# nsf (Vesicle-fusing ATPase) in Xenopus tropicalis [Q0IJ19]

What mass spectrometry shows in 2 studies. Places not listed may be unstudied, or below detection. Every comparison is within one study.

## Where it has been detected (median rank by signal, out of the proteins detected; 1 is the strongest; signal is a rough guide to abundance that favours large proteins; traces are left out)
- embryo  #330 of 1900 (1 study)
- toe tip with claw  #530 of 2100 (1 study)
- toe tip  #660 of 2300 (1 study)
- back skin  #690 of 2100 (1 study)